Mesocricetus auratus Tmx3 – protein disulfide-isomerase

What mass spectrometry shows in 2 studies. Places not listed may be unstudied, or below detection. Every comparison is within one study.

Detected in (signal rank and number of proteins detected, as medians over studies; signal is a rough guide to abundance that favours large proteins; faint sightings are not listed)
* BHK-21 cells  no. 450 of 7000 (1 study)
* inferior colliculus  no. 1500 of 5000 (1 study)

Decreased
* 4 °C cold exposure vs 37 °C, in hamster BHK-21 fibroblast cells: 1.4-fold (n=4)